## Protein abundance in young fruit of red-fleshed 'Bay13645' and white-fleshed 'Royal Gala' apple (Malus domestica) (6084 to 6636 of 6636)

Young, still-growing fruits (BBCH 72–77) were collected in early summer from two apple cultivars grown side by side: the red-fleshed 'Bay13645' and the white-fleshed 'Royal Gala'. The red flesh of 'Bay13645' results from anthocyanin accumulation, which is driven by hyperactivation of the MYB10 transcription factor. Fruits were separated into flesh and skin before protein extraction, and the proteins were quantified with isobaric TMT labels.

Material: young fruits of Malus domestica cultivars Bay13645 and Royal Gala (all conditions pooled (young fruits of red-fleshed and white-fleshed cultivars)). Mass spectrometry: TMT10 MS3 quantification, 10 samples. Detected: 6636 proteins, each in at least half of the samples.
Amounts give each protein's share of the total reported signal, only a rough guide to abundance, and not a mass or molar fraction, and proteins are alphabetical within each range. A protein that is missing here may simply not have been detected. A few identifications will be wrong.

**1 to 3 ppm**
A0A498I3I0 – Flavonoid 3 hydroxylase
BRR8 – Two-component response regulator
CTR1 – Ethylene control element
DAD1 – Dolichyl-diphosphooligosaccharide--protein glycosyltransferase subunit DAD1
DHN1 – Dehydrin 1
DHN2 – Dehydrin 2
DVH24_000090 – MPN domain-containing protein
DVH24_000159 – MAR-binding filament-like protein 1-1
DVH24_000244 – Phytocyanin domain-containing protein
DVH24_000280 – LysM domain receptor-like kinase 3
DVH24_000475 – Fungal lipase-like domain-containing protein
DVH24_000768 – sucrose-phosphate synthase
DVH24_000891 – Uncharacterized protein
DVH24_000900 – PPM-type phosphatase domain-containing protein
DVH24_000976 – Protein FAM136A
DVH24_001102 – DUF4005 domain-containing protein
DVH24_001114 – Uncharacterized protein
DVH24_001148 – Casein kinase II subunit beta
DVH24_001470 – histidine--tRNA ligase
DVH24_001587 – GST N-terminal domain-containing protein
DVH24_001938 – RRM domain-containing protein
DVH24_001990 – hydroxyethylthiazole kinase
DVH24_002091 – Proline-rich protein PRCC
DVH24_002143 – PUM-HD domain-containing protein
DVH24_002469 – Carbonic anhydrase
DVH24_002989 – Uncharacterized protein
DVH24_003014 – Uncharacterized protein
DVH24_003173 – Brix domain-containing protein
DVH24_003363 – t-SNARE coiled-coil homology domain-containing protein
DVH24_003673 – SPARK domain-containing protein
DVH24_003800 – Hydroxyproline O-arabinosyltransferase 3
DVH24_004082 – MATH domain-containing protein
DVH24_004107 – RNase III domain-containing protein
DVH24_004114 – Uncharacterized protein
DVH24_004264 – SHSP domain-containing protein
DVH24_004522 – Pectate lyase
DVH24_004576 – Uncharacterized protein
DVH24_004672 – TPM domain-containing protein
DVH24_004682 – ABC transporter B family member 1
DVH24_004871 – Uncharacterized protein
DVH24_005175 – S1 motif domain-containing protein
DVH24_005290 – RING-type E3 ubiquitin transferase
DVH24_005462 – RAVE complex protein Rav1 C-terminal domain-containing protein
DVH24_005846 – Xyloglucan endotransglucosylase/hydrolase
DVH24_006064 – Ribulose bisphosphate carboxylase/oxygenase activase, chloroplastic
DVH24_006111 – Ribosomal protein L1
DVH24_006158 – Uncharacterized protein
DVH24_006187 – Tubulin beta chain
DVH24_006355 – Histone-lysine N-methyltransferase
DVH24_006569 – ubiquitinyl hydrolase 1
DVH24_006646 – Methyltransferase
DVH24_006920 – Aldehyde dehydrogenase
DVH24_007038 – Carotenoid cleavage dioxygenase 4
DVH24_007044 – Uncharacterized protein
DVH24_007147 – Sugar phosphate transporter domain-containing protein
DVH24_007163 – Cullin family profile domain-containing protein
DVH24_007273 – non-specific serine/threonine protein kinase
DVH24_007416 – Protein FLX-like 3
DVH24_007448 – Uncharacterized protein
DVH24_007587 – Mediator complex subunit 23
DVH24_007658 – Cyclic nucleotide-binding domain-containing protein
DVH24_007692 – ADP-ribosylation factor GTPase-activating protein AGD4-like
DVH24_007695 – Pre-mRNA-processing protein 40C
DVH24_007733 – SCP domain-containing protein
DVH24_007928 – MINDY deubiquitinase domain-containing protein
DVH24_007981 – C2 domain-containing protein
DVH24_007996 – S1 motif domain-containing protein
DVH24_008051 – BAH domain-containing protein
DVH24_008144 – Late embryogenesis abundant protein LEA-2 subgroup domain-containing protein
DVH24_008246 – NAD(P)H-quinone oxidoreductase subunit S, chloroplastic
DVH24_008528 – Myb-like domain-containing protein
DVH24_009095 – Geranylgeranyl transferase type-2 subunit beta
DVH24_009121 – Sec20 family protein
DVH24_009130 – H15 domain-containing protein
DVH24_009274 – TOG domain-containing protein
DVH24_009391 – Carbonic anhydrase
DVH24_009565 – Uncharacterized protein
DVH24_009635 – Nucleotide-diphospho-sugar transferase domain-containing protein
DVH24_009701 – Glycosyltransferase
DVH24_009770 – Mitochondrial carrier protein
DVH24_009826 – Pentacotripeptide-repeat region of PRORP domain-containing protein
DVH24_010277 – Calponin-homology (CH) domain-containing protein
DVH24_010355 – Cytochrome P450
DVH24_010387 – Purple acid phosphatase
DVH24_010469 – Tetraspanin-18-like
DVH24_010593 – Rho termination factor-like N-terminal domain-containing protein
DVH24_010677 – Fungal lipase-type domain-containing protein
DVH24_010901 – 25S rRNA (uridine-N(3))-methyltransferase BMT5-like domain-containing protein
DVH24_011221 – Cationic amino acid transporter C-terminal domain-containing protein
DVH24_011363 – Uncharacterized protein
DVH24_011594 – DAGKc domain-containing protein
DVH24_011595 – Uncharacterized protein
DVH24_011654 – NAD-dependent epimerase/dehydratase domain-containing protein
DVH24_011725 – starch synthase
DVH24_011808 – Transcriptional adapter
DVH24_012088 – PX domain-containing protein
DVH24_012243 – FAS1 domain-containing protein
DVH24_012368 – Thioredoxin domain-containing protein
DVH24_012382 – Auxin-responsive protein
DVH24_012418 – RRM domain-containing protein
DVH24_012548 – Mitochondrial outer membrane protein porin 2-like
DVH24_012723 – Smr domain-containing protein
DVH24_012886 – Uncharacterized protein
DVH24_012936 – RNase H type-1 domain-containing protein
DVH24_012945 – Lon N-terminal domain-containing protein
DVH24_013321 – Uncharacterized protein
DVH24_013880 – MI domain-containing protein
DVH24_013926 – J domain-containing protein
DVH24_013990 – VASt domain-containing protein
DVH24_013998 – DUF3598 domain-containing protein
DVH24_014144 – Uncharacterized protein
DVH24_014346 – Phosphoglycolate phosphatase
DVH24_014598 – Uncharacterized protein
DVH24_014728 – CBM20 domain-containing protein
DVH24_014879 – Raptor N-terminal CASPase-like domain-containing protein
DVH24_015260 – DCD domain-containing protein
DVH24_015295 – Pre-rRNA-processing protein TSR2 homolog
DVH24_015686 – Pterin-binding domain-containing protein
DVH24_015719 – Methyltransferase
DVH24_016076 – TOD1/MUCI70 glycosyltransferase-like domain-containing protein
DVH24_016221 – Cysteine protease
DVH24_016276 – BSD domain-containing protein
DVH24_016305 – phosphoribosylamine--glycine ligase
DVH24_016315 – MACPF domain-containing protein
DVH24_016359 – BZIP domain-containing protein
DVH24_016497 – 50S ribosomal protein L18
DVH24_016553 – UPF3 domain-containing protein
DVH24_016589 – Methyltransferase type 11 domain-containing protein
DVH24_016634 – Symplekin
DVH24_016729 – WD and tetratricopeptide repeats protein 1
DVH24_016811 – Photolyase/cryptochrome alpha/beta domain-containing protein
DVH24_016981 – Calcium-dependent protein kinase
DVH24_017079 – FYVE-type domain-containing protein
DVH24_017224 – DUF2921 domain-containing protein
DVH24_017240 – Rapid ALkalinization Factor
DVH24_017484 – Cullin family profile domain-containing protein
DVH24_017500 – Uncharacterized protein
DVH24_017535 – Reticulon-like protein
DVH24_017547 – RING-type domain-containing protein
DVH24_017639 – Uncharacterized protein
DVH24_017648 – adenylate kinase
DVH24_017657 – Protein kinase domain-containing protein
DVH24_017702 – S-acyltransferase
DVH24_017707 – Protein kinase domain-containing protein
DVH24_017724 – C2 domain-containing protein
DVH24_017738 – CCR4-NOT transcription complex subunit 10
DVH24_017757 – ENTH domain-containing protein
DVH24_017903 – Late embryogenesis abundant protein LEA-2 subgroup domain-containing protein
DVH24_017910 – AAA+ ATPase domain-containing protein
DVH24_018190 – Uncharacterized protein
DVH24_018280 – SAC domain-containing protein
DVH24_018309 – Kinesin-like calmodulin-binding protein
DVH24_018467 – MCAfunc domain-containing protein
DVH24_018812 – Uncharacterized protein
DVH24_018882 – Uncharacterized protein
DVH24_018943 – NADPH--cytochrome P450 reductase
DVH24_019090 – ELMO domain-containing protein
DVH24_019100 – Uncharacterized protein
DVH24_019349 – Peptidase M28 domain-containing protein
DVH24_019361 – Protein-lysine N-methyltransferase DVH24_019361
DVH24_019423 – Phytocyanin domain-containing protein
DVH24_019487 – Uncharacterized protein
DVH24_019488 – Rhodanese domain-containing protein
DVH24_020053 – SWIRM domain-containing protein
DVH24_020093 – GDSL esterase/lipase EXL3
DVH24_020108 – Uncharacterized protein
DVH24_020238 – Phospholipid/glycerol acyltransferase domain-containing protein
DVH24_020244 – Uncharacterized protein
DVH24_020250 – GYF domain-containing protein
DVH24_020378 – Rieske domain-containing protein
DVH24_020379 – G-patch domain-containing protein
DVH24_020469 – RING-type E3 ubiquitin transferase
DVH24_020646 – RING-type domain-containing protein
DVH24_020668 – Isoaspartyl peptidase/L-asparaginase 2
DVH24_020727 – Thioredoxin domain-containing protein
DVH24_020745 – PPM-type phosphatase domain-containing protein
DVH24_020747 – Apple domain-containing protein
DVH24_020759 – Vesicle transport protein USE1
DVH24_020863 – VHS domain-containing protein
DVH24_020999 – FAS1 domain-containing protein
DVH24_021796 – RRM domain-containing protein
DVH24_021801 – Uncharacterized protein
DVH24_021819 – Tr-type G domain-containing protein
DVH24_021841 – Thaumatin-like protein
DVH24_022069 – Protein kinase domain-containing protein
DVH24_022209 – KxDL domain-containing protein
DVH24_022261 – GLTSCR protein conserved domain-containing protein
DVH24_022275 – Inositol-tetrakisphosphate 1-kinase
DVH24_022317 – TOG domain-containing protein
DVH24_022391 – protein-serine/threonine phosphatase
DVH24_022571 – Uncharacterized protein
DVH24_022716 – Pectinesterase inhibitor domain-containing protein
DVH24_023177 – Chalcone-flavonone isomerase family protein
DVH24_023313 – NAD(P)H-quinone oxidoreductase subunit O, chloroplastic
DVH24_023476 – Potassium channel
DVH24_023500 – DOD-type homing endonuclease domain-containing protein
DVH24_023534 – Plastid lipid-associated protein/fibrillin conserved domain-containing protein
DVH24_023587 – Uncharacterized protein
DVH24_023657 – cysteine dioxygenase
DVH24_023801 – AB hydrolase-1 domain-containing protein
DVH24_023908 – Glycerol-3-phosphate dehydrogenase
DVH24_023921 – Amino acid transporter transmembrane domain-containing protein
DVH24_023933 – Uncharacterized protein
DVH24_023982 – Uncharacterized protein
DVH24_024141 – dolichyl-phosphate beta-glucosyltransferase
DVH24_024169 – PUM-HD domain-containing protein
DVH24_024350 – Uncharacterized protein
DVH24_024656 – Fe2OG dioxygenase domain-containing protein
DVH24_024738 – C2 NT-type domain-containing protein
DVH24_024762 – DNA-directed RNA polymerase III subunit RPC3
DVH24_024801 – Protein kinase domain-containing protein
DVH24_025158 – Uncharacterized protein
DVH24_025296 – Uncharacterized protein
DVH24_025502 – J domain-containing protein
DVH24_025524 – Uncharacterized protein
DVH24_025546 – Anaphase-promoting complex subunit 7
DVH24_025608 – Serine aminopeptidase S33 domain-containing protein
DVH24_025774 – Uncharacterized protein
DVH24_026242 – Uncharacterized protein
DVH24_026310 – Enoyl reductase (ER) domain-containing protein
DVH24_026508 – mannan endo-1,4-beta-mannosidase
DVH24_026555 – DUF1640 domain-containing protein
DVH24_026595 – Glycosyltransferase subfamily 4-like N-terminal domain-containing protein
DVH24_026727 – B-like cyclin
DVH24_027096 – TFIIS central domain-containing protein
DVH24_027353 – J domain-containing protein
DVH24_027939 – Uncharacterized protein
DVH24_027946 – UDP-glucose 4-epimerase
DVH24_027991 – DUF7894 domain-containing protein
DVH24_028252 – ferroxidase
DVH24_028302 – Protein kinase domain-containing protein
DVH24_028497 – TFIIS N-terminal domain-containing protein
DVH24_028654 – Pectate lyase
DVH24_028724 – Suppressor of forked domain-containing protein
DVH24_028764 – EF-hand domain-containing protein
DVH24_028888 – MACPF domain-containing protein
DVH24_028910 – poly(ADP-ribose) glycohydrolase
DVH24_028914 – HTH La-type RNA-binding domain-containing protein
DVH24_029058 – Ubiquitin-like domain-containing protein
DVH24_029207 – Protein arginine N-methyltransferase domain-containing protein
DVH24_029321 – non-specific serine/threonine protein kinase
DVH24_029354 – 3-hydroxyisobutyrate dehydrogenase-like NAD-binding domain-containing protein
DVH24_029441 – Beta-galactosidase
DVH24_029511 – UDENN domain-containing protein
DVH24_029523 – Uncharacterized protein
DVH24_029728 – Uncharacterized protein
DVH24_029892 – RRM domain-containing protein
DVH24_030164 – RING-type E3 ubiquitin transferase
DVH24_030285 – Acyl carrier protein
DVH24_030328 – Transmembrane protein
DVH24_030576 – DUF218 domain-containing protein
DVH24_030696 – Copper transporter
DVH24_031103 – UBC core domain-containing protein
DVH24_031252 – PX domain-containing protein
DVH24_031271 – Post-illumination chlorophyll fluorescence increase
DVH24_031282 – Bulb-type lectin domain-containing protein
DVH24_031613 – Transcription and mRNA export factor ENY2
DVH24_031655 – UBX domain-containing protein
DVH24_031807 – RNA ligase/cyclic nucleotide phosphodiesterase family protein
DVH24_031811 – Gibberellin-regulated protein 14
DVH24_032039 – Protein kinase domain-containing protein
DVH24_032071 – U3 small nucleolar ribonucleoprotein protein IMP3
DVH24_032080 – FHA domain-containing protein
DVH24_032181 – Uncharacterized protein
DVH24_032207 – glutamate formimidoyltransferase
DVH24_032372 – BAH domain-containing protein
DVH24_032594 – Glycosyltransferase
DVH24_032639 – 15-cis-phytoene synthase
DVH24_032691 – GH16 domain-containing protein
DVH24_032709 – Protein kinase domain-containing protein
DVH24_032716 – Actin-related protein 2/3 complex subunit
DVH24_032724 – Protein kinase domain-containing protein
DVH24_032835 – RING-type E3 ubiquitin transferase
DVH24_033017 – Maternal effect embryo arrest 59
DVH24_033032 – ThiC-associated domain-containing protein
DVH24_033097 – Helicase ATP-binding domain-containing protein
DVH24_033119 – Amine oxidase domain-containing protein
DVH24_033470 – rhamnogalacturonan endolyase
DVH24_033510 – GATA domain class transcription factor
DVH24_033575 – phosphoribosylformylglycinamidine cyclo-ligase
DVH24_033679 – Phosphoribosyltransferase domain-containing protein
DVH24_033688 – Uncharacterized protein
DVH24_033911 – Large ribosomal subunit protein uL29c
DVH24_034108 – Micro-fibrillar-associated protein 1 C-terminal domain-containing protein
DVH24_034838 – Benzyl alcohol O-benzoyltransferase
DVH24_035029 – Cysteine synthase
DVH24_035125 – B-like cyclin
DVH24_035226 – Pentacotripeptide-repeat region of PRORP domain-containing protein
DVH24_035291 – Protein PLASTID MOVEMENT IMPAIRED 2
DVH24_035639 – CS domain-containing protein
DVH24_035753 – Man1/Src1-like C-terminal domain-containing protein
DVH24_035992 – beta-fructofuranosidase
DVH24_036029 – AT-hook motif nuclear-localized protein
DVH24_036430 – Pectin acetylesterase
DVH24_036457 – FACT complex subunit
DVH24_036505 – Homeobox protein knotted-1-like 1
DVH24_036633 – DUF1995 domain-containing protein
DVH24_036640 – Ancestral coatomer element 1 Sec16/Sec31 domain-containing protein
DVH24_036674 – Major facilitator superfamily (MFS) profile domain-containing protein
DVH24_036881 – tryptophan--tRNA ligase
DVH24_036990 – Protein kinase domain-containing protein
DVH24_037090 – K Homology domain-containing protein
DVH24_037133 – RRM domain-containing protein
DVH24_037139 – glucan endo-1,3-beta-D-glucosidase
DVH24_037340 – Serine aminopeptidase S33 domain-containing protein
DVH24_037456 – AB hydrolase-1 domain-containing protein
DVH24_037777 – Alliinase C-terminal domain-containing protein
DVH24_037784 – CP-type G domain-containing protein
DVH24_037883 – C-CAP/cofactor C-like domain-containing protein
DVH24_037905 – Potassium transporter
DVH24_037961 – MsrB domain-containing protein
DVH24_038064 – non-specific serine/threonine protein kinase
DVH24_038389 – Exocyst subunit Exo70 family protein
DVH24_038629 – Oxysterol-binding protein
DVH24_038694 – RRM domain-containing protein
DVH24_038701 – Beta-glucosidase
DVH24_038736 – NOT2/NOT3/NOT5 C-terminal domain-containing protein
DVH24_038785 – Arogenate dehydratase
DVH24_039206 – Structural maintenance of chromosomes protein
DVH24_039298 – DUF4057 domain-containing protein
DVH24_039397 – ABC transporter domain-containing protein
DVH24_039403 – shikimate kinase
DVH24_039492 – Uncharacterized protein
DVH24_039517 – Protein translocase subunit SecA
DVH24_039540 – Cdc23 domain-containing protein
DVH24_039657 – histone deacetylase
DVH24_039691 – Uncharacterized protein
DVH24_039709 – VWFA domain-containing protein
DVH24_039726 – Ufm1-specific protease
DVH24_039807 – Salutaridinol 7-O-acetyltransferase
DVH24_040073 – UBR-type domain-containing protein
DVH24_040242 – UvrD-like helicase ATP-binding domain-containing protein
DVH24_040310 – UBX domain-containing protein
DVH24_040384 – BRO1 domain-containing protein
DVH24_040596 – Ribosome maturation factor RimP N-terminal domain-containing protein
DVH24_040602 – AB hydrolase-1 domain-containing protein
DVH24_040754 – RRM domain-containing protein
DVH24_040800 – SAM domain-containing protein
DVH24_041175 – Chromatin structure-remodeling complex protein BSH
DVH24_041432 – Beta-amylase
DVH24_041794 – Uncharacterized protein
DVH24_041877 – t-SNARE coiled-coil homology domain-containing protein
DVH24_042228 – Leucine-rich repeat-containing N-terminal plant-type domain-containing protein
DVH24_042270 – Plastid division protein PDV2
DVH24_042340 – non-specific serine/threonine protein kinase
DVH24_042447 – Carbohydrate kinase FGGY N-terminal domain-containing protein
DVH24_042498 – Fibronectin type III-like domain-containing protein
DVH24_042547 – Glycosyltransferase N-terminal domain-containing protein
DVH24_042557 – Uncharacterized protein
GPAT – Glycerol-3-phosphate acyltransferase, chloroplastic
MBP2 – Mannose-binding protein 2
NAC61 – NAC domain class transcription factor
OSC3 – Terpene cyclase/mutase family member
PHT3-1 – Phosphate transporter
PRFP – Light harvesting complex photosystem II
ycf2 – Protein Ycf2
ycf4 – Photosystem I assembly protein Ycf4
ZIP1 – BZIP transcription factor

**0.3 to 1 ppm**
AAT2/AAT1-GSC/AAT1RGC/… – Alcohol acyl transferase 2
BZIP13 – BZIP domain class transcription factor
DVH24_000200 – Uncharacterized protein
DVH24_000594 – Uncharacterized protein
DVH24_000632 – Kelch repeat-containing protein
DVH24_000772 – CBF1-interacting co-repressor CIR N-terminal domain-containing protein
DVH24_001036 – Uncharacterized protein
DVH24_001965 – Ammonium transporter
DVH24_002109 – Srp40 C-terminal domain-containing protein
DVH24_002645 – Gamma-tubulin complex component
DVH24_002818 – DNA 5-3 helicase
DVH24_003577 – Ribosome control protein 1 domain-containing protein
DVH24_004723 – Small-subunit processome Utp12 domain-containing protein
DVH24_004770 – non-specific serine/threonine protein kinase
DVH24_005008 – Cytoplasmic tRNA 2-thiolation protein 2
DVH24_005560 – Uncharacterized protein
DVH24_005788 – Protein saal1
DVH24_006694 – RRM domain-containing protein
DVH24_006901 – Delta-aminolevulinic acid dehydratase
DVH24_006924 – C2 domain-containing protein
DVH24_007823 – Btz domain-containing protein
DVH24_007945 – RanBD1 domain-containing protein
DVH24_008228 – DNA primase
DVH24_008231 – Endoglucanase
DVH24_008250 – Pentatricopeptide repeat-containing protein
DVH24_008471 – Protein NO VEIN C-terminal domain-containing protein
DVH24_008717 – Uncharacterized protein
DVH24_008734 – MalT-like TPR region domain-containing protein
DVH24_009003 – Phospholipid-transporting ATPase
DVH24_009060 – C2 domain-containing protein
DVH24_009348 – Agglutinin domain-containing protein
DVH24_010001 – FAD-binding domain-containing protein
DVH24_011044 – Peroxisomal ATPase PEX1
DVH24_011343 – RimM N-terminal domain-containing protein
DVH24_012730 – RING-type E3 ubiquitin transferase
DVH24_012861 – GYF domain-containing protein
DVH24_012960 – Transmembrane and coiled-coil domain-containing protein 4-like
DVH24_012961 – Protein LTV1 homolog
DVH24_013032 – Expansin
DVH24_013054 – Uncharacterized protein
DVH24_014068 – Importin N-terminal domain-containing protein
DVH24_014343 – Nucleotide-diphospho-sugar transferase domain-containing protein
DVH24_014353 – Transcription factor CBF/NF-Y/archaeal histone domain-containing protein
DVH24_015240 – Phosphoglycerate mutase-like protein AT74H
DVH24_015286 – Uncharacterized protein
DVH24_015733 – Protein kinase domain-containing protein
DVH24_015891 – GRF-type domain-containing protein
DVH24_016257 – DEAD-box ATP-dependent RNA helicase 28
DVH24_016429 – Patatin
DVH24_017131 – Ribosomal RNA-processing protein 17
DVH24_017223 – 1,3-beta-glucan synthase
DVH24_017570 – Enoyl reductase (ER) domain-containing protein
DVH24_017691 – Methyltransferase type 11 domain-containing protein
DVH24_017904 – signal peptidase I
DVH24_018070 – Deoxyhypusine synthase
DVH24_018305 – FYVE-type domain-containing protein
DVH24_018465 – Translation factor GUF1 homolog, chloroplastic
DVH24_018612 – Caleosin
DVH24_020125 – tRNA (adenine(58)-N(1))-methyltransferase non-catalytic subunit TRM6
DVH24_020235 – Uncharacterized protein
DVH24_020527 – G-protein coupled receptors family 2 profile 2 domain-containing protein
DVH24_021169 – Plastid transcriptionally active 6
DVH24_021569 – Leucine-rich repeat-containing N-terminal plant-type domain-containing protein
DVH24_021624 – DYW domain-containing protein
DVH24_021663 – RING-type E3 ubiquitin transferase
DVH24_022131 – RRM domain-containing protein
DVH24_022277 – N-alpha-acetyltransferase 60
DVH24_022393 – K Homology domain-containing protein
DVH24_022754 – PLAT domain-containing protein
DVH24_022777 – Ubiquinol-cytochrome c chaperone domain-containing protein
DVH24_023039 – Protein YIP
DVH24_023925 – ABC transporter domain-containing protein
DVH24_024262 – Coronatine-insensitive protein 1
DVH24_024329 – Arginyl-tRNA--protein transferase
DVH24_024378 – mannosyl-glycoprotein endo-beta-N-acetylglucosaminidase
DVH24_024424 – Potassium transporter
DVH24_024539 – Oleosin
DVH24_024545 – DUF676 domain-containing protein
DVH24_024579 – Luc7-like protein 3
DVH24_025128 – GYF domain-containing protein
DVH24_025289 – Importin N-terminal domain-containing protein
DVH24_025345 – Pectinesterase inhibitor domain-containing protein
DVH24_025558 – Beta-amylase
DVH24_025906 – peptidylprolyl isomerase
DVH24_025907 – CCR4-NOT transcription complex subunit 1
DVH24_025945 – DUF632 domain-containing protein
DVH24_025956 – Protein transport protein sec16
DVH24_026424 – UBC core domain-containing protein
DVH24_026472 – RRM domain-containing protein
DVH24_026476 – Uncharacterized protein
DVH24_026651 – Protein kinase domain-containing protein
DVH24_026907 – Rab3-GAP regulatory subunit N-terminal domain-containing protein
DVH24_027564 – GBF-interacting protein 1 N-terminal domain-containing protein
DVH24_027842 – Xyloglucan endotransglucosylase/hydrolase
DVH24_027969 – Uncharacterized protein
DVH24_029093 – Purple acid phosphatase
DVH24_029220 – very-long-chain 3-oxoacyl-CoA synthase
DVH24_029353 – rRNA methyltransferase 1, mitochondrial
DVH24_029626 – Lethal giant larvae (Lgl)-like C-terminal domain-containing protein
DVH24_029649 – Uncharacterized protein
DVH24_029767 – Serine carboxypeptidase S28 family protein
DVH24_030306 – C3H1-type domain-containing protein
DVH24_030336 – Uncharacterized protein
DVH24_030430 – (S)-ureidoglycine aminohydrolase cupin domain-containing protein
DVH24_031020 – 1,3-beta-glucan synthase
DVH24_031123 – FAS1 domain-containing protein
DVH24_031160 – Magnesium transporter
DVH24_031196 – Plasma membrane ATPase
DVH24_031476 – 2Fe-2S ferredoxin-type domain-containing protein
DVH24_031526 – Uncharacterized protein
DVH24_031747 – DUF3730 domain-containing protein
DVH24_031764 – PWWP domain-containing protein
DVH24_032023 – Carboxypeptidase
DVH24_032407 – Uncharacterized protein
DVH24_032409 – Uncharacterized protein
DVH24_032439 – Polygalacturonase
DVH24_032514 – RNA polymerase II C-terminal domain phosphatase-like
DVH24_033323 – Chlorophyll a-b binding protein, chloroplastic
DVH24_033488 – Neuroguidin
DVH24_033735 – RRM domain-containing protein
DVH24_033829 – Exostosin GT47 domain-containing protein
DVH24_034137 – ENTH domain-containing protein
DVH24_034803 – RNA helicase
DVH24_035067 – SET domain-containing protein
DVH24_035282 – LisH domain-containing protein
DVH24_035363 – Gfo/Idh/MocA-like oxidoreductase N-terminal domain-containing protein
DVH24_035778 – Uncharacterized protein
DVH24_036075 – Protein DEFECTIVE IN EXINE FORMATION 1
DVH24_036542 – ABC transporter domain-containing protein
DVH24_036692 – DCD domain-containing protein
DVH24_036723 – Uncharacterized protein
DVH24_036762 – Uncharacterized protein
DVH24_037124 – Cullin family profile domain-containing protein
DVH24_037783 – S1 motif domain-containing protein
DVH24_038132 – Receptor-like serine/threonine-protein kinase
DVH24_038193 – HECT-type E3 ubiquitin transferase
DVH24_038335 – RNA helicase
DVH24_038540 – Helicase ATP-binding domain-containing protein
DVH24_038755 – Uncharacterized protein
DVH24_039208 – Histone H2A/H2B/H3 domain-containing protein
DVH24_039221 – C2H2-type domain-containing protein
DVH24_039245 – LanC-like protein GCL1
DVH24_039348 – TFIIS N-terminal domain-containing protein
DVH24_039405 – Uncharacterized protein
DVH24_039472 – RRM domain-containing protein
DVH24_039633 – BAT2 N-terminal domain-containing protein
DVH24_039962 – Ubiquitin carboxyl-terminal hydrolase
DVH24_040187 – Peptidase A1 domain-containing protein
DVH24_040607 – NTF2 domain-containing protein
DVH24_040623 – Methyltransferase
DVH24_040919 – Amine oxidase
DVH24_040983 – Vinorine synthase-like
DVH24_041003 – DNA polymerase alpha subunit B
DVH24_041639 – PHD finger-like domain-containing protein 5A
DVH24_042386 – Glucose-1-phosphate adenylyltransferase
DVH24_042429 – Beta-galactosidase
LIP1 – Lipoyl synthase, mitochondrial
ndhI – NADH-quinone oxidoreductase subunit I
PG1 – Polygalacturonase
Q5UFQ7 – Anthranilate N-hydroxycinnamoyl/benzoyltransferase
rpoB – DNA-directed RNA polymerase subunit beta
SEOb – Sieve element occlusion b
TOP6B – DNA topoisomerase 6 subunit B
TTG1 – TTG1

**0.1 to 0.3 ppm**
BZIP21 – BZIP domain class transcription factor
DVH24_000246 – Nuclear pore complex protein NUP35
DVH24_000839 – UBA domain-containing protein
DVH24_000945 – Protein CMSS1
DVH24_001072 – Uncharacterized protein
DVH24_004731 – Expansin
DVH24_004734 – MROH2B-like N-terminal HEAT-repeats domain-containing protein
DVH24_007286 – Uncharacterized protein
DVH24_009112 – ABC transporter domain-containing protein
DVH24_009135 – Thaumatin-like protein
DVH24_009329 – Uncharacterized protein
DVH24_010664 – Iron-sulfur protein NUBPL
DVH24_011939 – Cation-transporting P-type ATPase N-terminal domain-containing protein
DVH24_013026 – GDSL esterase/lipase EXL3
DVH24_017631 – glycerophosphodiester phosphodiesterase
DVH24_018447 – HTH La-type RNA-binding domain-containing protein
DVH24_018605 – RRM domain-containing protein
DVH24_020090 – Uncharacterized protein
DVH24_026076 – Alpha/beta hydrolase fold-3 domain-containing protein
DVH24_027266 – Pectinesterase inhibitor domain-containing protein
DVH24_028682 – Protein LOW PSII ACCUMULATION 1, chloroplastic
DVH24_031687 – VWFA domain-containing protein
DVH24_032880 – Expansin
DVH24_034540 – Beta-galactosidase
DVH24_039352 – peptidylprolyl isomerase
DVH24_039662 – RNA helicase
DVH24_040111 – NAB domain-containing protein
DVH24_041550 – Major facilitator superfamily (MFS) profile domain-containing protein

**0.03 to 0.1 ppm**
DVH24_000355 – Beta-galactosidase
DVH24_035179 – Beta-glucosidase
DVH24_042308 – Major facilitator superfamily (MFS) profile domain-containing protein